## RNA helicase (eif4a1a), Danio rerio [Q802C9]

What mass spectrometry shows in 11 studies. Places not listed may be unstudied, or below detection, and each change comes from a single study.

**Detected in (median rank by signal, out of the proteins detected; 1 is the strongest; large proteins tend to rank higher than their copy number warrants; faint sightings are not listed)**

- endothelial cells: no. 140 of 2000 (1 study)
- larva: no. 120 of 1300 (1 study)
- sperm: no. 290 of 4700 (1 study)
- embryo: no. 170 of 1500 (3 studies, 70 to 440)
- larval trunk: no. 400 of 5700 (1 study)
- PAC2 cells: no. 470 of 6400 (1 study)
- liver: no. 450 of 5200 (1 study)
- eye: no. 610 of 2700 (1 study)
- testis: no. 760 of 1100 (1 study)

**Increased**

- bbs1 knockout vs wild type, in whole eyes of adult zebrafish: 1.6× (n=4)